CCT3 – T-complex protein 1 subunit gamma in Saccharomyces cerevisiae [P39077]

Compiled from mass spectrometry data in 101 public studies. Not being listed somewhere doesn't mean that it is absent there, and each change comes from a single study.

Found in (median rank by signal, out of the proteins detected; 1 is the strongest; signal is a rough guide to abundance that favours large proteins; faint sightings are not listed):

cultured cells; rank 370 of 2900 (90 studies, middle half 290 to 490)
meiotic cells; rank 510 of 2600 (1 study)
colonies; rank 740 of 2500 (1 study)

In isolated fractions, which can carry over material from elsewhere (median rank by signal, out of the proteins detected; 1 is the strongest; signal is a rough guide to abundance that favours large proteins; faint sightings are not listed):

cultured cells, ribosomes; rank 130 of 1900 (1 study)
cultured cells, insoluble fraction; rank 270 of 3000 (2 studies)
cultured cells, ER membranes, Rtn1 immunoisolation; rank 250 of 2300 (1 study)
cultured cells, carbonate-washed membranes; rank 310 of 2900 (1 study)
cultured cells, crude membranes; rank 400 of 3500 (1 study)
cultured cells, ER membranes, Elo3 immunoisolation; rank 320 of 2100 (1 study)
cultured cells, cytosol; rank 370 of 2600 (1 study)
cultured cells, soluble fraction; rank 360 of 2200 (4 studies, 180 to 450)
cultured cells, 78,000 g pellet; rank 410 of 2800 (1 study)
cultured cells, chromatin; rank 550 of 4300 (2 studies, 430 to 660)
cultured cells, 24,000 g pellet; rank 560 of 3400 (1 study)
cultured cells, nucleus; rank 590 of 3400 (2 studies, 450 to 740)
cultured cells, 12,000 g pellet; rank 710 of 3600 (1 study)
cultured cells, 1,000 g pellet; rank 920 of 3900 (1 study)
cultured cells, 6,000 g pellet; rank 1000 of 4000 (1 study)
cultured cells, mitochondria; rank 1000 of 4100 (1 study)
cultured cells, 3,000 g pellet; rank 1100 of 3900 (1 study)

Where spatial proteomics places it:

cytosol; yeast cells

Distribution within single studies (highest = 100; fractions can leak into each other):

fractions of cultured cells: 100 kDa filter retentate 100, 50 kDa filter retentate 95, 30 kDa filter retentate 24
fractions of cultured cells: cytosol 100, 78,000 g pellet 63, 24,000 g pellet 50, 12,000 g pellet 44, down to 6,000 g pellet 36

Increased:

nitrogen limitation (C/N 50) vs carbon limitation — Saccharomyces cerevisiae chemostat cultures at dilution rate 0.2 per hour — 1.5-fold (n=2)
12 °C vs 30 °C — Saccharomyces cerevisiae bioethanol strain Ethanol Red grown in anaerobic glucose-limited chemostats — 3.7-fold (n=3)
Zeocin vs untreated, in wild-type cells — chromatin fraction of alpha-factor G1-arrested Saccharomyces cerevisiae cells — 1.4-fold (n=3)

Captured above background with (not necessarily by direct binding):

Utp18-GFP pull-down vs GFP alone, both with empty vector — GFP-Trap pull-downs from baker's yeast cells — quantified only in Utp18 ev (n=4)
HA-Gid11 pull-down vs untagged control, cells grown on ethanol — anti-HA pull-downs from Saccharomyces cerevisiae cells grown on ethanol — 3.1-fold (n=4)

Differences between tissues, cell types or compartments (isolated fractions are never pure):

pellet vs supernatant fraction, unstressed — high-speed sedimentation fractions of cross-linked lysate of Saccharomyces cerevisiae cells expressing Myc-tagged Tpk3 — 5.1-fold lower (n=3)
Rtn1-isolated ER membranes vs whole cell lysate — Saccharomyces cerevisiae cells expressing Rtn1 bait grown in SCD complete medium — 1.3-fold higher (n=3)

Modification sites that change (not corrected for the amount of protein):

S257 phosphorylation (P39077): starvation vs exponential growth — Saccharomyces cerevisiae BY4741 cells — 3.6-fold higher (n=2)